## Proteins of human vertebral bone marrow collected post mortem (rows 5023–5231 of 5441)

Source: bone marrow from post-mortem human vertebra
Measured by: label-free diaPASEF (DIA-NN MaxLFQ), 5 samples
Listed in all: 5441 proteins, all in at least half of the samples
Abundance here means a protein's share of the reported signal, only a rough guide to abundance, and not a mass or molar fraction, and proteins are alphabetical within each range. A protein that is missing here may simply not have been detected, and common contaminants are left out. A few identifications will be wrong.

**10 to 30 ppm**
ABCA13 – ATP-binding cassette sub-family A member 13
ABI3 – ABI gene family member 3
ACBD3 – Golgi resident protein GCP60
ACP5 – Tartrate-resistant acid phosphatase type 5
AK6 – Adenylate kinase isoenzyme 6
AKAP12 – A-kinase anchor protein 12
ALDH1A2 – Retinal dehydrogenase 2
ALG3 – Dol-P-Man:Man(5)GlcNAc(2)-PP-Dol alpha-1,3-mannosyltransferase
ALKBH5 – RNA demethylase ALKBH5
ALOX12 – Polyunsaturated fatty acid lipoxygenase ALOX12
ANG – Angiogenin
APOBEC3C – DNA dC->dU-editing enzyme APOBEC-3C
ATE1 – Arginyl-tRNA--protein transferase 1
ATG9A – Autophagy-related protein 9A
ATXN2 – Ataxin-2
BAIAP2 – BAR/IMD domain-containing adapter protein 2
BMS1 – Ribosome biogenesis protein BMS1 homolog
BMX – Cytoplasmic tyrosine-protein kinase BMX
BOP1 – Ribosome biogenesis protein BOP1
BTF3L4 – Transcription factor BTF3 homolog 4
C4BPB – C4b-binding protein beta chain
CACNA2D1 – Voltage-dependent calcium channel subunit alpha-2/delta-1
CCNL2 – Cyclin-L2
CD101 – Immunoglobulin superfamily member 2
CDC16 – Cell division cycle protein 16 homolog
CDKN2AIP – CDKN2A-interacting protein
CENPK – Centromere protein K
CENPN – Centromere protein N
CENPO – Centromere protein O
CFL2 – Cofilin-2
CHAF1B – Chromatin assembly factor 1 subunit B
CIAO2B – Cytosolic iron-sulfur assembly component 2B
CLCC1 – Chloride channel CLIC-like protein 1
CLK3 – Dual specificity protein kinase CLK3
CNOT6L – CCR4-NOT transcription complex subunit 6-like
COMMD7 – COMM domain-containing protein 7
COMTD1 – Catechol O-methyltransferase domain-containing protein 1
COX7A2L – Cytochrome c oxidase subunit 7A2-like, mitochondrial
CREBBP – CREB-binding protein
CTPS2 – CTP synthase 2
CYHR1 – Cysteine and histidine-rich protein 1
CYP20A1 – Cytochrome P450 20A1
DAPP1 – Dual adapter for phosphotyrosine and 3-phosphotyrosine and 3-phosphoinositide
DCAF12 – DDB1- and CUL4-associated factor 12
DDA1 – DET1- and DDB1-associated protein 1
DDRGK1 – DDRGK domain-containing protein 1
DENND4B – DENN domain-containing protein 4B
DNAJC16 – DnaJ homolog subfamily C member 16
DYNC1LI2 – Cytoplasmic dynein 1 light intermediate chain 2
EBNA1BP2 – Probable rRNA-processing protein EBP2
ECHDC3 – Enoyl-CoA hydratase domain-containing protein 3, mitochondrial
ELL – RNA polymerase II elongation factor ELL
ENO2 – Gamma-enolase
EP400 – E1A-binding protein p400
ESAM – Endothelial cell-selective adhesion molecule
EVI2B – Protein EVI2B
EYA2 – Protein phosphatase EYA2
FAM20C – Extracellular serine/threonine protein kinase FAM20C
FBXL15 – F-box/LRR-repeat protein 15
FBXL8 – F-box/LRR-repeat protein 8
FCHO2 – F-BAR domain only protein 2
FGD4 – FYVE, RhoGEF and PH domain-containing protein 4
FTO – Alpha-ketoglutarate-dependent dioxygenase FTO
FUNDC2 – FUN14 domain-containing protein 2
FUT4 – Alpha-(1,3)-fucosyltransferase 4
GGPS1 – Geranylgeranyl pyrophosphate synthase
GMEB2 – Glucocorticoid modulatory element-binding protein 2
GNB2 – Guanine nucleotide-binding protein G(I)/G(S)/G(T) subunit beta-2
GOLGA5 – Golgin subfamily A member 5
GP6 – Platelet glycoprotein VI
GPATCH11 – G patch domain-containing protein 11
GSKIP – GSK3B-interacting protein
GTF2E1 – General transcription factor IIE subunit 1
GTPBP10 – GTP-binding protein 10
HAAO – 3-hydroxyanthranilate 3,4-dioxygenase
HCFC2 – Host cell factor 2
HIKESHI – Protein Hikeshi
HIRA – Protein HIRA
HMMR – Hyaluronan mediated motility receptor
HOOK3 – Protein Hook homolog 3
HPS5 – BLOC-2 complex member HPS5
HSPA12B – Heat shock 70 kDa protein 12B
IKZF3 – Zinc finger protein Aiolos
IL17RA – Interleukin-17 receptor A
INTS9 – Integrator complex subunit 9
IRGQ – Immunity-related GTPase family Q protein
ISY1 – Pre-mRNA-splicing factor ISY1 homolog
ITSN1 – Intersectin-1
KALRN – Kalirin
KCTD21 – BTB/POZ domain-containing protein KCTD21
KLHL22 – Kelch-like protein 22
KRT19 – Keratin, type I cytoskeletal 19
LGMN – Legumain
LMF1 – Lipase maturation factor 1
LRRC8D – Volume-regulated anion channel subunit LRRC8D
LSM12 – Protein LSM12
LSS – Lanosterol synthase
LZTR1 – Leucine-zipper-like transcriptional regulator 1
MAN2B2 – Epididymis-specific alpha-mannosidase
MARCO – Macrophage receptor MARCO
MBD4 – Methyl-CpG-binding domain protein 4
MCUR1 – Mitochondrial calcium uniporter regulator 1
MED28 – Mediator of RNA polymerase II transcription subunit 28
METTL1 – tRNA (guanine-N(7)-)-methyltransferase
MFAP1 – Microfibrillar-associated protein 1
MGAT5 – Alpha-1,6-mannosylglycoprotein 6-beta-N-acetylglucosaminyltransferase A
MIOS – GATOR2 complex protein MIOS
MRC2 – C-type mannose receptor 2
MRPL1 – Large ribosomal subunit protein uL1m
MRPL2 – Large ribosomal subunit protein uL2m
MRPL3 – Large ribosomal subunit protein uL3m
MRPS33 – Small ribosomal subunit protein mS33
MTARC2 – Mitochondrial amidoxime reducing component 2
MVK – Mevalonate kinase
NAE1 – NEDD8-activating enzyme E1 regulatory subunit
NAGLU – Alpha-N-acetylglucosaminidase
NCOA7 – Nuclear receptor coactivator 7
NDRG1 – Protein NDRG1
NDUFAF2 – NADH dehydrogenase [ubiquinone] 1 alpha subcomplex assembly factor 2
NDUFB3 – NADH dehydrogenase [ubiquinone] 1 beta subcomplex subunit 3
NELFA – Negative elongation factor A
NHSL2 – NHS-like protein 2
NIN – Ninein
NR3C1 – Glucocorticoid receptor
NUBPL – Iron-sulfur cluster transfer protein NUBPL
NUP58 – Nucleoporin p58/p45
OGFOD3 – 2-oxoglutarate and iron-dependent oxygenase domain-containing protein 3
ORC1 – Origin recognition complex subunit 1
OSBPL2 – Oxysterol-binding protein-related protein 2
PBLD – Phenazine biosynthesis-like domain-containing protein
PDPK1 – 3-phosphoinositide-dependent protein kinase 1
PDXP – Chronophin
PGK2 – Phosphoglycerate kinase 2
PIGN – GPI ethanolamine phosphate transferase 1
PODN – Podocan
PODXL – Podocalyxin
PPP1R10 – Serine/threonine-protein phosphatase 1 regulatory subunit 10
PPP1R18 – Phostensin
PRMT3 – Protein arginine N-methyltransferase 3
PRMT7 – Protein arginine N-methyltransferase 7
PRUNE2 – Protein prune homolog 2
PRXL2A – Peroxiredoxin-like 2A
PSMG1 – Proteasome assembly chaperone 1
RAB11FIP5 – Rab11 family-interacting protein 5
RAB13 – Ras-related protein Rab-13
RAD51 – DNA repair protein RAD51 homolog 1
RALGAPA2 – Ral GTPase-activating protein subunit alpha-2
RANBP6 – Ran-binding protein 6
RASA2 – Ras GTPase-activating protein 2
RASIP1 – Ras-interacting protein 1
RBMXL1 – RNA binding motif protein, X-linked-like-1
RBP1 – Retinol-binding protein 1
REPS1 – RalBP1-associated Eps domain-containing protein 1
RETREG3 – Reticulophagy regulator 3
RFK – Riboflavin kinase
RINT1 – RAD50-interacting protein 1
RPS6KA5 – Ribosomal protein S6 kinase alpha-5
RXRB – Retinoic acid receptor RXR-beta
SAP130 – Histone deacetylase complex subunit SAP130
SCAF11 – Protein SCAF11
SCPEP1 – Retinoid-inducible serine carboxypeptidase
SDHD – Succinate dehydrogenase [ubiquinone] cytochrome b small subunit, mitochondrial
SELENOP – Selenoprotein P
SENP1 – Sentrin-specific protease 1
SETD1A – Histone-lysine N-methyltransferase SETD1A
SETD2 – Histone-lysine N-methyltransferase SETD2
SF1 – Splicing factor 1
SF3B4 – Splicing factor 3B subunit 4
SHPRH – E3 ubiquitin-protein ligase SHPRH
SIGLEC7 – Sialic acid-binding Ig-like lectin 7
SLC14A1 – Urea transporter 1
SLC25A5 – ADP/ATP translocase 2
SLC2A5 – Solute carrier family 2, facilitated glucose transporter member 5
SLC35B2 – Adenosine 3'-phospho 5'-phosphosulfate transporter 1
SLX9 – Ribosome biogenesis protein SLX9 homolog
SMG9 – Nonsense-mediated mRNA decay factor SMG9
SNRPC – U1 small nuclear ribonucleoprotein C
SNX30 – Sorting nexin-30
SOX6 – Transcription factor SOX-6
SP140 – Nuclear body protein SP140
SPAG5 – Sperm-associated antigen 5
SPNS3 – Protein spinster homolog 3
STK39 – STE20/SPS1-related proline-alanine-rich protein kinase
SUN1 – SUN domain-containing protein 1
SYNJ1 – Synaptojanin-1
TAFAZZIN – Tafazzin
TCF3 – Transcription factor E2-alpha
TFB2M – Dimethyladenosine transferase 2, mitochondrial
TFCP2 – Alpha-globin transcription factor CP2
THADA – tRNA (32-2'-O)-methyltransferase regulator THADA
THG1L – Probable tRNA(His) guanylyltransferase
TIMM29 – Mitochondrial import inner membrane translocase subunit Tim29
TOMM40L – Mitochondrial import receptor subunit TOM40B
TOR2A – Torsin-2A
TRPV2 – Transient receptor potential cation channel subfamily V member 2
TXNDC15 – Thioredoxin domain-containing protein 15
UBAP2L – Ubiquitin-associated protein 2-like
UBE2F – NEDD8-conjugating enzyme UBE2F
UBE2J1 – Ubiquitin-conjugating enzyme E2 J1
UBE4B – Ubiquitin conjugation factor E4 B
VPS50 – Syndetin
WARS2 – Tryptophan--tRNA ligase, mitochondrial
WDFY3 – WD repeat and FYVE domain-containing protein 3
WTAP – Pre-mRNA-splicing regulator WTAP
ZBTB11 – Zinc finger and BTB domain-containing protein 11
ZFPM1 – Zinc finger protein ZFPM1
ZGPAT – Zinc finger CCCH-type with G patch domain-containing protein
ZNF146 – Zinc finger protein OZF
ZNF384 – Zinc finger protein 384